## Sus scrofa C14H1orf198 Chromosome 14 C1orf198 homolog [A0A287A947]

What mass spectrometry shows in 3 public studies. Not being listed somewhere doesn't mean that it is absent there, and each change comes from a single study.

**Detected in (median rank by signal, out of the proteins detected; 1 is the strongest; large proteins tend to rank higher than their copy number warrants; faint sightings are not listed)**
• caudate nucleus — no. 2700 of 5100 (1 study)
• lung — no. 2800 of 4600 (1 study)
• lung — no. 3800 of 6100 (1 study)